# DDX3X ATP-dependent RNA helicase DDX3X in Homo sapiens (entries 1 to 267 of 1071)

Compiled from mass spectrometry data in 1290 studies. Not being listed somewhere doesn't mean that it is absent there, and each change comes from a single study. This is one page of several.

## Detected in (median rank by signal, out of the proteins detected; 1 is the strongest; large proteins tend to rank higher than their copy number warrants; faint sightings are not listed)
HFFF2 cells (Homo sapiens with Human betaherpesvirus 5) | #72 of 6800 (1 study)
cervical squamous cell carcinoma cells | #84 of 6300 (1 study)
fibroblasts (Homo sapiens with human cytomegalovirus) | #91 of 6600 (1 study)
D283 Med cells | #110 of 9600 (1 study)
HCCLM3 cells | #90 of 5800 (1 study)
Flp-In 293 cells | #100 of 7700 (1 study)
OV231 cells | #110 of 7200 (1 study)
KBM-7 cells | #130 of 7500 (1 study)
GAMG cells | #130 of 7000 (2 studies, 110 to 140)
cultured breast cell line | #130 of 6900 (1 study)
293T cells (Homo sapiens with Severe acute respiratory syndrome coronavirus 2) | #140 of 7600 (1 study)
SCC-25 cells | #91 of 3300 (1 study)
luminal progenitor cells | #120 of 5800 (1 study)
293T cells | #140 of 7600 (1 study)
K029A cells | #140 of 6600 (1 study)
TIG-3 cells | #140 of 6700 (1 study)
HSC-6 cells | #96 of 3200 (1 study)
fibroblasts (Homo sapiens with Human betaherpesvirus 5) | #140 of 6900 (1 study)
PSN1 cells | #160 of 8900 (1 study)
urothelial tumoroids | #110 of 3800 (1 study)
ovarian clear cell carcinoma cells | #140 of 6100 (1 study)
LM2 cells | #160 of 7400 (1 study)
Flp-In T-REx 293 cells | #180 of 8300 (1 study)
A549-hACE2 cells (Homo sapiens with Severe acute respiratory syndrome coronavirus 2) | #160 of 6700 (1 study)
Huh7 cells (Homo sapiens with SARS coronavirus) | #160 of 6500 (1 study)
KM12C cells | #160 of 6800 (1 study)
A549-hACE2 cells | #160 of 6700 (1 study)
MFM223 and MDA-MB-231 cells | #170 of 6900 (1 study)
MCF7 and T47D cells | #180 of 7400 (1 study)
Huh7 cells (Homo sapiens with MERS coronavirus) | #170 of 6900 (1 study)
naive pluripotent stem cells | #140 of 4300 (1 study)
KM12SM cells | #180 of 6700 (1 study)
LUHMES cells | #150 of 4700 (2 studies, 85 to 210)
UT-7 cells | #170 of 5900 (1 study)
SCC13 cells | #140 of 4400 (1 study)
HFFF-TERT fibroblasts (Homo sapiens with Human betaherpesvirus 5) | #180 of 7000 (2 studies, 130 to 240)
Ewing sarcoma xenograft tumors (Homo sapiens with Mus musculus) | #160 of 5600 (1 study)
hESC-derived organoids | #190 of 7200 (1 study)
A431/CCKBR cells | #130 of 3500 (1 study)
U1 cells (Homo sapiens with Human immunodeficiency virus 1) | #180 of 6400 (1 study)
CHLA-266 cells | #120 of 2700 (1 study)
OV81.2 cells | #200 of 7200 (1 study)
embryoid bodies | #200 of 7200 (1 study)
lymphoblastoid cells | #140 of 3600 (2 studies, 120 to 160)
LS1034 cells | #220 of 7900 (1 study)
iPS cells | #140 of 3400 (5 studies, 80 to 600)
HEK293T cells (Homo sapiens with Severe acute respiratory syndrome coronavirus 2) | #180 of 5200 (1 study)
BJ-5ta cells | #200 of 6400 (1 study)
MM6 cells | #200 of 5900 (1 study)
Merkel cell carcinoma xenograft tumor (Homo sapiens with Mus musculus) | #260 of 11000 (1 study)
SD-1 cells | #190 of 5700 (1 study)
HEK293 Flp-In cells | #240 of 8400 (1 study)
RKO cells | #210 of 6500 (6 studies, 96 to 440)
HFF-1 cells (Homo sapiens with Human betaherpesvirus 5) | #180 of 5100 (1 study)
VM-Cub-1 cells | #130 of 2400 (1 study)
RC-K8 cells | #230 of 7800 (1 study)
A549 cells (Homo sapiens with Human adenovirus C serotype 5) | #200 of 5600 (1 study)
tumor pericytes | #200 of 5600 (1 study)
HEK293T cells | #200 of 5600 (36 studies, middle half 140 to 270)
KM12 cells | #220 of 6700 (1 study)
hTERT RPE-1 cells | #230 of 7100 (3 studies, 170 to 370)
Ewing sarcoma cells | #240 of 7300 (1 study)
fibroblasts (Homo sapiens with Murine respirovirus) | #240 of 7300 (1 study)
HFFF-TERT fibroblasts (Homo sapiens with Vaccinia virus) | #230 of 6900 (2 studies, 210 to 250)
Caco-2 cells (Homo sapiens with Severe acute respiratory syndrome coronavirus 2) | #200 of 5100 (4 studies, 170 to 510)
EOL-1 cells | #220 of 5900 (1 study)
NBL-S cells | #180 of 3900 (1 study)
Patu-T cells | #150 of 2800 (1 study)
brain microvascular endothelial cells | #200 of 4900 (5 studies, 150 to 510)
A2780 cells | #220 of 6100 (4 studies, 170 to 360)
OPM-2 cells | #260 of 8100 (1 study)
gastric cancer cell lines | #250 of 7500 (1 study)
SW1710 cells | #140 of 2500 (1 study)
HFFF-TERT fibroblasts | #240 of 6900 (2 studies, 220 to 250)
OCI-AML5 cells | #220 of 5900 (1 study)
U937 cells | #210 of 5400 (6 studies, 170 to 400)
H4 cells | #200 of 5100 (1 study)
glioma stem cells | #240 of 7000 (3 studies, 220 to 960)
KYSE-270 cells | #260 of 8300 (1 study)
RS4;11 cells | #220 of 5800 (1 study)
kidney tubular epithelial cells | #280 of 9200 (1 study)
MEL202 R625G-DEG cells | #260 of 7900 (1 study)
ML-2 cells | #220 of 5800 (1 study)
urothelial tumor cells | #180 of 3700 (1 study)
Huh7 cells (Homo sapiens with Severe acute respiratory syndrome coronavirus 2) | #230 of 5900 (2 studies, 150 to 310)
SCaBER cells | #220 of 5400 (1 study)
PLB-985 cells | #230 of 5900 (1 study)
iPSC-derived cardiac cells | #250 of 6800 (1 study)
THP-1 cells (Homo sapiens with Semliki Forest virus) | #210 of 4900 (1 study)
Caco-2 cells | #220 of 5200 (5 studies, 120 to 2200)
NALM-6 cells | #270 of 8100 (1 study)
T-REx-293 cells | #260 of 7100 (2 studies, 210 to 300)
dermal lymphatic endothelial cells | #210 of 4600 (1 study)
SUM159PT cells | #240 of 6000 (4 studies, 98 to 260)
BxPC-3 cells | #180 of 3400 (2 studies)
LP-1 cells | #280 of 8100 (1 study)
SW480 cells | #260 of 6900 (7 studies, 95 to 980)
giant cell tumor of bone cells | #260 of 7000 (1 study)
PL-21 cells | #240 of 5700 (1 study)
SKM-1 cells | #240 of 6000 (1 study)
HEK293 cells | #240 of 6000 (36 studies, middle half 160 to 300)
dermal microvascular endothelial cells | #260 of 6700 (2 studies, 180 to 330)
SW620 cells | #220 of 5000 (6 studies, 86 to 350)
SNU-C5 cells (Homo sapiens with Escherichia coli) | #300 of 9100 (1 study)
MDA-MB-468 cells | #250 of 6200 (4 studies, 220 to 1600)
renal proximal tubular epithelial cells (Homo sapiens with BK polyomavirus) | #270 of 7500 (1 study)
OECM-1 cells | #260 of 6700 (1 study)
BT-20 cells | #280 of 8100 (1 study)
U251 cells | #230 of 5400 (3 studies, 210 to 310)
SCC61 cells | #180 of 3300 (1 study)
JHOC-5 cells | #270 of 6900 (2 studies, 110 to 420)
MD55A3 cells | #280 of 7700 (1 study)
Hs 578T cells | #240 of 5600 (2 studies, 170 to 310)
SET-2 cells | #250 of 5900 (1 study)
RPE1 cells | #180 of 3000 (5 studies, 100 to 270)
bronchial epithelial cells (Homo sapiens with Severe acute respiratory syndrome coronavirus 2) | #240 of 5400 (1 study)
Tig120 fibroblasts | #190 of 3500 (1 study)
KMS-34 cells | #220 of 4700 (1 study)
Huh1 cells | #250 of 5900 (2 studies, 210 to 290)
HFFF2 cells | #270 of 6700 (1 study)
HAP1 cells | #280 of 7100 (7 studies, 84 to 590)
MelJuSo cells | #270 of 6700 (1 study)
NLF cells | #200 of 3600 (1 study)
internal thoracic artery endothelial cells | #180 of 3000 (1 study)
renal proximal tubular epithelial cells | #280 of 7500 (1 study)
SK-N-BE(2) cells (Homo sapiens with Human alphaherpesvirus 3) | #250 of 5600 (1 study)
VCaP cells | #280 of 7100 (1 study)
A549 cells (Homo sapiens with Severe acute respiratory syndrome coronavirus 2) | #210 of 4100 (4 studies, 180 to 350)
mesenchymal stem cells | #230 of 4800 (4 studies, 150 to 490)
A549 cells | #260 of 6200 (28 studies, middle half 150 to 350)
Mono-Mac-6 cells | #260 of 6000 (1 study)
DAOY cells | #260 of 5900 (2 studies, 200 to 310)
RD cells (Homo sapiens with Enterovirus A71) | #170 of 2600 (1 study)
bladder cancer cell lines | #230 of 4900 (1 study)
Huh7 cells | #280 of 6900 (13 studies, middle half 200 to 520)
NCI-H1568 cells | #280 of 7200 (1 study)
C-28/I2 cells | #210 of 3800 (1 study)
cultured cancer cells | #310 of 8300 (1 study)
osteosarcoma cells | #280 of 7100 (1 study)
lymphoma cell lines | #320 of 9100 (1 study)
SNU-C5 cells | #300 of 8000 (1 study)
NCH82 cells | #170 of 2600 (1 study)
induced pluripotent stem cells | #280 of 7000 (18 studies, middle half 180 to 330)
CD4+ T cells | #250 of 5200 (4 studies, 72 to 660)
KG-1 cells | #270 of 6000 (1 study)
A549 cells (Homo sapiens with Influenza A virus) | #320 of 8600 (3 studies, 160 to 330)
SW480 and SW620 cells | #210 of 3700 (1 study)
glioblastoma stem cells | #200 of 3400 (1 study)
SK-N-SH cells (Homo sapiens with Severe acute respiratory syndrome coronavirus 2) | #240 of 4600 (1 study)
HEL92.1.7 cells | #270 of 5800 (1 study)
SH-SY5Y cells | #300 of 7300 (14 studies, middle half 200 to 470)
GSC456 glioblastoma stem cells | #290 of 7000 (1 study)
THP-1 macrophages (Homo sapiens with Vaccinia virus) | #300 of 7200 (1 study)
MOLT-4 cells | #260 of 5600 (2 studies, 200 to 330)
JeKo-1 cells | #260 of 5500 (1 study)
colon cancer cells | #280 of 6100 (1 study)
organotypic epidermis | #290 of 6700 (1 study)
NCI-H660 cells | #350 of 9500 (1 study)
activated CD4+ T cells | #210 of 3400 (1 study)
KG-1a cells | #280 of 6000 (1 study)
urothelial cells (Homo sapiens with BK polyomavirus) | #310 of 7500 (1 study)
ABC-1 cells | #210 of 3300 (1 study)
PEO1 cells | #290 of 6300 (1 study)
CHP-212 cells | #160 of 1900 (1 study)
Calu-3 cells (Homo sapiens with Severe acute respiratory syndrome coronavirus 2) | #310 of 7400 (4 studies, 190 to 490)
T-ALL cells | #320 of 7500 (1 study)
EGI-1 cells | #280 of 5800 (1 study)
bronchial epithelial cells (Homo sapiens with Severe acute respiratory syndrome-related coronavirus) | #270 of 5400 (1 study)
NT2-D1 cells | #260 of 5000 (1 study)
A375 cells | #290 of 6100 (11 studies, middle half 130 to 460)
C-33 A cells | #140 of 1400 (1 study)
iPSC-derived myoblasts | #280 of 5700 (1 study)
urothelial cells | #320 of 7500 (1 study)
trophoblast stem cells | #250 of 4400 (1 study)
HCT116 cells | #280 of 5700 (24 studies, middle half 200 to 460)
epithelial cells | #200 of 2900 (1 study)
embryonic stem cells | #300 of 6200 (4 studies, 270 to 320)
LS174T cells | #220 of 3500 (1 study)
HPNE cells | #270 of 4900 (1 study)
2102Ep cells | #220 of 3200 (1 study)
lentoid bodies | #360 of 8700 (1 study)
HLE-B3 cells | #260 of 4600 (1 study)
N/TERT-1 keratinocytes | #320 of 6900 (1 study)
SIG-M5 cells | #290 of 5800 (1 study)
bone marrow reticulocytes | #160 of 1700 (1 study)
bronchial epithelial cells | #230 of 3600 (2 studies, 210 to 250)
BT-549 cells | #300 of 5900 (4 studies, 190 to 670)
WaGa cells (Homo sapiens with Merkel cell polyomavirus) | #250 of 4200 (1 study)
WM-266-4 cells | #190 of 2500 (1 study)
UMRC-2 cells | #190 of 2400 (1 study)
HFF-1 cells (Homo sapiens with Monkeypox virus) | #220 of 3000 (1 study)
A375R cells | #290 of 5600 (1 study)
gingival fibroblasts (Homo sapiens with Human alphaherpesvirus 1) | #280 of 5200 (1 study)
OCI-Ly1 cells | #350 of 7900 (1 study)
iPSC-derived neurons | #320 of 6600 (5 studies, 140 to 1300)
acute myeloid leukemia cells | #260 of 4300 (1 study)
Calu-3 cells | #340 of 7400 (2 studies, 270 to 410)
HaCaT cells (Homo sapiens with Human alphaherpesvirus 1) | #300 of 5800 (1 study)
SK-BR-3 cells | #300 of 5600 (3 studies, 280 to 800)
T2 cells | #270 of 4700 (1 study)
SQ20B cells | #230 of 3200 (1 study)
N/TERT keratinocytes | #270 of 4700 (1 study)
BT12 cells | #190 of 2400 (1 study)
JSQ-3 cells | #230 of 3300 (1 study)
HFFF-TERT fibroblasts (Homo sapiens with human cytomegalovirus) | #310 of 5800 (1 study)
HMC3 cells | #360 of 8100 (2 studies, 210 to 520)
AC16 cells (Homo sapiens with Severe acute respiratory syndrome coronavirus 2) | #270 of 4400 (1 study)
AGS cells | #290 of 5300 (3 studies, 250 to 300)
ME-1 cells | #310 of 5800 (1 study)
oocytes | #180 of 1900 (1 study)
UM-UC-3 cells | #260 of 4100 (2 studies, 250 to 280)
OKF6/TERT1 cells | #260 of 4100 (1 study)
NB4 cells | #290 of 4900 (2 studies, 240 to 340)
bone marrow stromal stem cells | #250 of 3700 (1 study)
MDA-MB-231 cells | #290 of 4700 (29 studies, middle half 240 to 390)
PC-3 cells | #320 of 5800 (8 studies, middle half 250 to 370)
RERF-LC-KJ cells | #240 of 3300 (1 study)
MDA-MB-231-LM2 cells | #320 of 5600 (1 study)
HT-29 cells | #360 of 7100 (6 studies, 200 to 500)
MIA PaCa-2 cells | #300 of 5000 (8 studies, middle half 230 to 350)
U2OS cells | #350 of 6700 (9 studies, middle half 240 to 480)
dental pulp stem cells | #290 of 4400 (1 study)
K562 cells | #340 of 5900 (23 studies, middle half 250 to 450)
RCC4 cells | #350 of 6300 (1 study)
cortical plate | #220 of 2600 (1 study)
SF188 cells | #230 of 2800 (1 study)
cholangiocytes | #380 of 7500 (1 study)
cerebral organoids | #320 of 5400 (7 studies, 150 to 1900)
trophectoderm-like cells | #410 of 8600 (1 study)
HBLAK cells | #220 of 2400 (1 study)
Huh7 xenograft tumor (Homo sapiens with Mus musculus) | #300 of 4400 (1 study)
MM.1S cells | #330 of 5400 (7 studies, 160 to 400)
cultured adipocytes | #350 of 6000 (1 study)
LN-229 cells | #200 of 2000 (2 studies, 140 to 270)
PNT1A cells | #330 of 5300 (1 study)
SW48 cells | #260 of 3400 (1 study)
pancreatic neuroendocrine neoplasm | #380 of 7000 (1 study)
BT-474 cells | #350 of 5800 (4 studies, 290 to 610)
TT cells | #410 of 8100 (1 study)
adipose-derived stem cells | #260 of 3100 (1 study)
DKFZ-BT66 cells | #350 of 5700 (1 study)
stem cell-derived islets | #320 of 4700 (1 study)
epidermis | #200 of 1900 (3 studies, 120 to 370)
MCF-7 cells | #330 of 4800 (28 studies, middle half 200 to 480)
prostate cancer cells | #400 of 7100 (3 studies, 300 to 530)
LNCaP-abl cells | #210 of 1900 (1 study)
THP-1 cells | #320 of 4400 (19 studies, middle half 240 to 560)
SW1463 cells | #440 of 8600 (1 study)
QBI-293 cells | #400 of 7000 (1 study)
SU.86.86 cells | #430 of 7900 (1 study)
iPSC-derived astrocytes (Homo sapiens with JC polyomavirus) | #420 of 7600 (1 study)
umbilical vein endothelial cells | #350 of 5400 (5 studies, 280 to 790)
Ishikawa cells | #400 of 6800 (1 study)
pluripotent stem cell-derived neurons | #310 of 4100 (1 study)
iPSC-derived midbrain progenitor cells | #400 of 6700 (1 study)
HaCaT cells | #370 of 5800 (5 studies, 220 to 500)
MCF7-TR cells | #270 of 3100 (1 study)
exocrine pancreas parenchyma | #240 of 2500 (1 study)
WI-38 cells | #240 of 2500 (1 study)
HCA2 fibroblasts | #220 of 2000 (1 study)
ventricular zone | #250 of 2600 (1 study)
cortical organoids | #340 of 4800 (5 studies, 250 to 690)
THP-1 macrophages | #350 of 4900 (9 studies, middle half 280 to 450)
tumor | #390 of 6200 (1 study)
HK-2 cells (Homo sapiens with Severe acute respiratory syndrome coronavirus 2) | #330 of 4300 (1 study)
Panc-1 cells | #380 of 5900 (6 studies, 160 to 960)
HFE145 cells | #240 of 2400 (1 study)